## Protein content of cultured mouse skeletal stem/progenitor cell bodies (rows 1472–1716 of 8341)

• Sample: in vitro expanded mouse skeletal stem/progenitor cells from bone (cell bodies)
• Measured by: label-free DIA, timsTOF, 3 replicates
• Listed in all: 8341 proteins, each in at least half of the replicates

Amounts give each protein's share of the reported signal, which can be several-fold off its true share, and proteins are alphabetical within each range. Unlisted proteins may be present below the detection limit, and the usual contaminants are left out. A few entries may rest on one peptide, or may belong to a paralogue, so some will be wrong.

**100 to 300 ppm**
Alpha-centractin (Actr1a) [P61164]; Alpha-aminoadipic semialdehyde dehydrogenase (Aldh7a1) [Q9DBF1]; Fructose-bisphosphate aldolase C (Aldoc) [P05063]; Dolichyl-phosphate beta-glucosyltransferase (Alg5) [Q9DB25]; Aminopeptidase N (Anpep) [P97449]; Acyloxyacyl hydrolase (Aoah) [O35298]; Brefeldin A-inhibited guanine nucleotide-exchange protein 1 (Arfgef1) [G3X9K3]; Adipocyte-related X-chromosome expressed sequence 1 (Arxes1/Arxes2) [C0HK79]; UPF0696 protein C11orf68 homolog (Bles03) [Q8VD62]; 3'(2'),5'-bisphosphate nucleotidase 1 (Bpnt1) [Q9Z0S1]; Caspase-1 (Casp1) [P29452]; Caspase-3 (Casp3) [P70677]; Carbonyl reductase [NADPH] 1 (Cbr1) [P48758]; CD180 antigen (Cd180) [Q62192]; CMRF35-like molecule 3 (Cd300ld3) [Q6SJQ5]; Cytochrome c oxidase assembly factor 3 homolog, mitochondrial (Coa3) [Q9D2R6]; Collagen alpha-1(VI) chain (Col6a1) [Q04857]; Catechol O-methyltransferase (Comt) [O88587].
COP9 signalosome complex subunit 4 (Cops4) [O88544]; Cytochrome b5 type B (Cyb5b) [Q9CQX2]; Disabled homolog 2 (Dab2) [P98078]; Dynactin subunit 1 (Dctn1) [O08788]; Probable ATP-dependent RNA helicase DDX20 (Ddx20) [Q9JJY4]; Protein DEK (Dek) [Q7TNV0]; ATP-dependent RNA helicase DHX58 (Dhx58) [Q99J87]; DnaJ homolog subfamily C member 8 (Dnajc8) [Q6NZB0]; Dolichol-phosphate mannosyltransferase subunit 1 (Dpm1) [O70152]; Dipeptidyl peptidase 2 (Dpp7) [Q9ET22]; Protein C-mannosyl-transferase DPY19L1 (Dpy19l1) [A6X919]; Dystonin (Dst) [Q91ZU6]; Cytoplasmic dynein 1 intermediate chain 2 (Dync1i2) [O88487]; Interferon-induced, double-stranded RNA-activated protein kinase (Eif2ak2) [Q03963]; Eukaryotic translation initiation factor 3 subunit J-A (Eif3j1) [Q3UGC7]; ER membrane protein complex subunit 10 (Emc10) [Q3TAS6]; ER membrane protein complex subunit 2 (Emc2) [Q9CRD2]; Echinoderm microtubule-associated protein-like 2 (Eml2) [Q7TNG5].
ELKS/Rab6-interacting/CAST family member 1 (Erc1) [Q99MI1]; Ergosterol biosynthetic protein 28 homolog (Erg28) [Q9ERY9]; Enhancer of rudimentary homolog (Erh) [P84089]; Eukaryotic peptide chain release factor subunit 1 (Etf1) [Q8BWY3]; Fumarylacetoacetase (Fah) [P35505]; Protein FAM162A (Fam162a) [Q9D6U8]; Phenylalanine--tRNA ligase beta subunit (Farsb) [Q9WUA2]; FH1/FH2 domain-containing protein 1 (Fhod1) [Q6P9Q4]; Peptidyl-prolyl cis-trans isomerase FKBP2 (Fkbp2) [P45878]; Ras GTPase-activating protein-binding protein 1 (G3bp1) [P97855]; Gamma-aminobutyric acid receptor-associated protein-like 2 (Gabarapl2) [P60521]; ATPase GET3 (Get3) [O54984]; Guanine nucleotide-binding protein G(i) subunit alpha-3 (Gnai3) [Q9DC51]; Glypican-4 (Gpc4) [P51655]; Glycerol-3-phosphate dehydrogenase 1-like protein (Gpd1l) [Q3ULJ0]; Gasdermin-D (Gsdmd) [Q9D8T2]; Histidine--tRNA ligase, cytoplasmic (Hars1) [Q61035]; Isoamyl acetate-hydrolyzing esterase 1 homolog (Iah1) [Q9DB29].
Isocitrate dehydrogenase [NAD] subunit gamma 1, mitochondrial (Idh3g) [P70404]; Interferon-activable protein 211 (Ifi211) [P0DOV1]; Ras GTPase-activating-like protein IQGAP2 (Iqgap2) [Q3UQ44]; Intersectin-2 (Itsn2) [Q9Z0R6]; La-related protein 1 (Larp1) [Q6ZQ58]; Leucine-rich repeat flightless-interacting protein 1 (Lrrfip1) [Q3UZ39]; Protein LSM12 (Lsm12) [Q9D0R8]; Mitogen-activated protein kinase kinase kinase kinase 4 (Map4k4) [P97820]; MAP/microtubule affinity-regulating kinase 3 (Mark3) [Q03141]; Matrin-3 (Matr3) [Q8K310]; NAD-dependent malic enzyme, mitochondrial (Me2) [Q99KE1]; Putative helicase MOV-10 (Mov10) [P23249]; MYG1 exonuclease (Myg1) [Q9JK81]; Unconventional myosin-Ib (Myo1b) [P46735]; Unconventional myosin-Id (Myo1d) [Q5SYD0]; Unconventional myosin-IXb (Myo9b) [Q9QY06]; N-alpha-acetyltransferase 25, NatB auxiliary subunit (Naa25) [Q8BWZ3]; Omega-amidase NIT2 (Nit2) [Q9JHW2].
Pre-B-cell leukemia transcription factor-interacting protein 1 (Pbxip1) [Q3TVI8]; Propionyl-CoA carboxylase beta chain, mitochondrial (Pccb) [Q99MN9]; Serine/threonine-protein phosphatase PGAM5, mitochondrial (Pgam5) [Q8BX10]; Plexin-A4 (Plxna4) [Q80UG2]; Phosphomannomutase 2 (Pmm2) [Q9Z2M7]; GDP-fucose protein O-fucosyltransferase 2 (Pofut2) [Q8VHI3]; PRA1 family protein 2 (Praf2) [Q9JIG8]; Ribose-phosphate pyrophosphokinase 1 (Prps1) [Q9D7G0]; Proline-serine-threonine phosphatase-interacting protein 1 (Pstpip1) [P97814]; Protein-tyrosine kinase 2-beta (Ptk2b) [Q9QVP9]; Serine/threonine-protein phosphatase 2A activator (Ptpa) [P58389]; Glutamine--tRNA ligase (Qars1) [Q8BML9]; Ras-related protein Rab-3D (Rab3d) [P35276]; Ras-related protein Rab-4B (Rab4b) [Q91ZR1]; Ras-related protein Rap-2a (Rap2a) [Q80ZJ1]; Ribosomal protein S6 kinase alpha-3 (Rps6ka3) [P18654]; Lysosome membrane protein 2 (Scarb2) [O35114]; Syndecan-2 (Sdc2) [P43407].
Signal peptidase complex catalytic subunit SEC11C (Sec11c) [Q9D8V7]; SH3 domain-binding protein 1 (Sh3bp1) [P55194]; Mitochondrial dicarboxylate carrier (Slc25a10) [Q9QZD8]; Long-chain fatty acid transport protein 4 (Slc27a4) [Q91VE0]; Solute carrier family 2, facilitated glucose transporter member 1 (Slc2a1) [P17809]; Acetyl-coenzyme A transporter 1 (Slc33a1) [Q99J27]; SWI/SNF-related matrix-associated actin-dependent regulator of chromatin subfamily D member 3 (Smarcd3) [Q6P9Z1]; WD40 repeat-containing protein SMU1 (Smu1) [Q3UKJ7]; Sorting nexin-1 (Snx1) [Q9WV80]; FACT complex subunit SSRP1 (Ssrp1) [Q08943]; Syntaxin-binding protein 2 (Stxbp2) [Q64324]; Tubulin-specific chaperone D (Tbcd) [Q8BYA0]; Thimet oligopeptidase (Thop1) [Q8C1A5]; Translation machinery-associated protein 7 (Tma7) [Q8K003]; Transmembrane emp24 domain-containing protein 2 (Tmed2) [Q9R0Q3]; Tubulin--tyrosine ligase-like protein 12 (Ttll12) [Q3UDE2]; Ubiquitin/ISG15-conjugating enzyme E2 L6 (Ube2l6) [Q9QZU9]; Cytochrome b-c1 complex subunit 8 (Uqcrq) [Q9CQ69].
Wolframin (Wfs1) [P56695]; Tyrosine-protein kinase Yes (Yes1) [Q04736]; Protein YIPF3 (Yipf3) [Q3UDR8]; Zinc finger C3HC-type protein 1 (Zc3hc1) [Q80YV2].

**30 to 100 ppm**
Aladin (Aaas) [P58742]; Acetoacetyl-CoA synthetase (Aacs) [Q9D2R0]; Acetyl-CoA acetyltransferase, cytosolic (Acat2) [Q8CAY6]; Adenylosuccinate synthetase isozyme 1 (Adss1) [P28650]; Mitochondrial 10-formyltetrahydrofolate dehydrogenase (Aldh1l2) [Q8K009]; UDP-N-acetylglucosamine transferase subunit ALG13 (Alg13) [Q9D8C3]; Anoctamin-6 (Ano6) [Q6P9J9]; AP-1 complex subunit sigma-1A (Ap1s1) [P61967]; AP-1 complex subunit sigma-2 (Ap1s2) [Q9DB50]; AP-3 complex subunit delta-1 (Ap3d1) [O54774]; Acylamino-acid-releasing enzyme (Apeh) [Q8R146]; Apolipoprotein E (Apoe) [P08226]; Rho guanine nucleotide exchange factor 6 (Arhgef6) [Q8K4I3]; PRA1 family protein 3 (Arl6ip5) [Q8R5J9]; Activating signal cointegrator 1 complex subunit 2 (Ascc2) [Q91WR3]; Ubiquitin-like modifier-activating enzyme ATG7 (Atg7) [Q9D906]; ATP synthase F(0) complex subunit j, mitochondrial (Atp5mj) [P56379]; Branched-chain-amino-acid aminotransferase, cytosolic (Bcat1) [P24288]; Complement C4-B (C4b) [P01029]; C5a anaphylatoxin chemotactic receptor 1 (C5ar1) [P30993]; Carbonic anhydrase 2 (Ca2) [P00920]; Coiled-coil domain-containing protein 22 (Ccdc22) [Q9JIG7]; PAT complex subunit CCDC47 (Ccdc47) [Q9D024].
Cyclin-L1 (Ccnl1) [Q52KE7]; CD151 antigen (Cd151) [O35566]; CD48 antigen (Cd48) [P18181]; Cyclin-dependent kinase 1 (Cdk1) [P11440]; Choline/ethanolaminephosphotransferase 1 (Cept1) [Q8BGS7]; H(+)/Cl(-) exchange transporter 5 (Clcn5) [Q9WVD4]; CCR4-NOT transcription complex subunit 1 (Cnot1) [Q6ZQ08]; Protein canopy homolog 4 (Cnpy4) [Q8BQ47]; Collagen alpha-2(VI) chain (Col6a2) [Q02788]; Carboxypeptidase D (Cpd) [O89001]; Protein disulfide isomerase Creld2 (Creld2) [Q9CYA0]; C-terminal-binding protein 1 (Ctbp1) [O88712]; Collagen triple helix repeat-containing protein 1 (Cthrc1) [Q9D1D6]; Pro-cathepsin H (Ctsh) [P49935]; Cullin-1 (Cul1) [Q9WTX6]; Cytochrome P450 1B1 (Cyp1b1) [Q64429]; DnaJ homolog subfamily C member 5 (Dnajc5) [P60904]; Epidermal growth factor receptor (Egfr) [Q01279]; Endonuclease domain-containing 1 protein (Endod1) [Q8C522]; Erbin (Erbin) [Q80TH2]; Filamin-binding LIM protein 1 (Fblim1) [Q71FD7]; Fibrillin-1 (Fbn1) [Q61554]; fMet-Leu-Phe receptor (Fpr1) [P33766].
Glycerol kinase (Gk) [Q64516]; Lactoylglutathione lyase (Glo1) [Q9CPU0]; GMP synthase [glutamine-hydrolyzing] (Gmps) [Q3THK7]; Guanine nucleotide-binding protein G(I)/G(S)/G(O) subunit gamma-12 (Gng12) [Q9DAS9]; Glutathione synthetase (Gss) [P51855]; Histone H2A type 2-B (H2ac21) [Q64522]; Inhibitor of nuclear factor kappa-B kinase-interacting protein (Ikbip) [Q9DBZ1]; Importin-9 (Ipo9) [Q91YE6]; Immunity-related GTPase family M protein 2 (Irgm2) [A0A140LIF8]; LIM domain-containing protein 2 (Limd2) [Q8BGB5]; Leiomodin-1 (Lmod1) [Q8BVA4]; Microtubule-actin cross-linking factor 1, isoforms 1/2/3/4 (Macf1) [Q9QXZ0]; Beta-mannosidase (Manba) [Q8K2I4]; MAP7 domain-containing protein 1 (Map7d1) [A2AJI0]; MARCKS-related protein (Marcksl1) [P28667]; Methylcrotonoyl-CoA carboxylase subunit alpha, mitochondrial (Mccc1) [Q99MR8]; Motile sperm domain-containing protein 2 (Mospd2) [Q9CWP6]; Macrophage-expressed gene 1 protein (Mpeg1) [A1L314]; mRNA turnover protein 4 homolog (Mrto4) [Q9D0I8]; Macrophage scavenger receptor types I and II (Msr1) [P30204]; Bifunctional methylenetetrahydrofolate dehydrogenase/cyclohydrolase, mitochondrial (Mthfd2) [P18155]; Exosome RNA helicase MTR4 (Mtrex) [Q9CZU3]; Murinoglobulin-1 (Mug1) [P28665].
Unconventional myosin-Va (Myo5a) [Q99104]; NEDD8-activating enzyme E1 regulatory subunit (Nae1) [Q8VBW6]; Gamma-soluble NSF attachment protein (Napg) [Q9CWZ7]; Nicastrin (Ncstn) [P57716]; Sialidase-1 (Neu1) [O35657]; NFU1 iron-sulfur cluster scaffold homolog, mitochondrial (Nfu1) [Q9QZ23]; Nurim (Nrm) [Q8VC65]; Nuclear pore complex protein Nup93 (Nup93) [Q8BJ71]; 2'-5'-oligoadenylate synthase 3 (Oas3) [Q8VI93]; cGMP-dependent 3',5'-cyclic phosphodiesterase (Pde2a) [Q922S4]; ATP-dependent 6-phosphofructokinase, muscle type (Pfkm) [P47857]; Presequence protease, mitochondrial (Pitrm1) [Q8K411]; Mitochondrial-processing peptidase subunit alpha (Pmpca) [Q9DC61]; Liprin-beta-2 (Ppfibp2) [O35711]; Guanine nucleotide-exchange factor SEC12 (Preb) [Q9WUQ2]; Proteasome subunit beta type-3 (Psmb3) [Q9R1P1]; Proteasome subunit beta type-4 (Psmb4) [P99026]; 26S proteasome non-ATPase regulatory subunit 8 (Psmd8) [Q9CX56]; Peptidyl-tRNA hydrolase 2, mitochondrial (Ptrh2) [Q8R2Y8]; RNA-binding protein 12 (Rbm12) [Q8R4X3]; RNA-binding protein 14 (Rbm14) [Q8C2Q3]; E3 ubiquitin ligase Rnf121 (Rnf121) [Q8R1Z9]; Ribonucleoside-diphosphate reductase large subunit (Rrm1) [P07742].
RNA-splicing ligase RtcB homolog (Rtcb) [Q99LF4]; Histone deacetylase complex subunit SAP18 (Sap18) [O55128]; Small COPII coat GTPase SAR1A (Sar1a) [P36536]; SAP domain-containing ribonucleoprotein (Sarnp) [Q9D1J3]; Syntenin-1 (Sdcbp) [O08992]; Succinate dehydrogenase cytochrome b560 subunit, mitochondrial (Sdhc) [Q9CZB0]; Protein transport protein Sec23B (Sec23b) [Q9D662]; Translocation protein SEC63 homolog (Sec63) [Q8VHE0]; Thioredoxin reductase-like selenoprotein T (Selenot) [P62342]; Septin-8 (Septin8) [Q8CHH9]; Plasminogen activator inhibitor 2, macrophage (Serpinb2) [P12388]; Splicing factor 3B subunit 6 (Sf3b6) [P59708]; NAD-dependent protein deacetylase sirtuin-2 (Sirt2) [Q8VDQ8]; Equilibrative nucleoside transporter 1 (Slc29a1) [Q9JIM1]; Zinc transporter 7 (Slc30a7) [Q9JKN1]; Schlafen family member 5 (Slfn5) [Q8CBA2]; STE20-like serine/threonine-protein kinase (Slk) [O54988]; U2 small nuclear ribonucleoprotein B'' (Snrpb2) [Q9CQI7]; Sorting nexin-9 (Snx9) [Q91VH2]; Serine/arginine-rich splicing factor 6 (Srsf6) [Q3TWW8]; FACT complex subunit SPT16 (Supt16h) [Q920B9]; Synaptopodin (Synpo) [Q8CC35]; Transcription elongation factor A protein 1 (Tcea1) [P10711].
Transcription factor A, mitochondrial (Tfam) [P40630]; Protein THEM6 (Them6) [Q80ZW2]; Talin-2 (Tln2) [Q71LX4]; Transmembrane emp24 domain-containing protein 3 (Tmed3) [Q78IS1]; Transmembrane protein 104 (Tmem104) [Q3TB48]; Transmembrane protein 161A (Tmem161a) [Q8VCA6]; TATA element modulatory factor (Tmf1) [B9EKI3]; Mitochondrial import receptor subunit TOM70 (Tomm70) [Q9CZW5]; Trafficking protein particle complex subunit 3 (Trappc3) [O55013]; Splicing factor U2AF 65 kDa subunit (U2af2) [P26369]; NEDD8-activating enzyme E1 catalytic subunit (Uba3) [Q8C878]; Ubiquitin-protein ligase E3A (Ube3a) [O08759]; Ubiquitin-fold modifier-conjugating enzyme 1 (Ufc1) [Q9CR09]; Protein unc-93 homolog B1 (Unc93b1) [Q8VCW4]; Vesicle-associated membrane protein 7 (Vamp7) [P70280]; Xanthine dehydrogenase/oxidase (Xdh) [Q00519]; Zinc finger CCCH domain-containing protein 11A (Zc3h11a) [Q6NZF1]; Zinc finger RNA-binding protein (Zfr) [O88532].